Myosin heavy chain (MGAL_10B091605), Mytilus galloprovincialis

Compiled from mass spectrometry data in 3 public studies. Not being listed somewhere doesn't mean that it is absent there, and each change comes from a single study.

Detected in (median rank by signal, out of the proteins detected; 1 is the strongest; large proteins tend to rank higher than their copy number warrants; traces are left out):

* hemocytes  rank 260 of 1100 (1 study)
* gill  rank 670 of 3600 (1 study)
* oocytes  rank 840 of 2700 (1 study)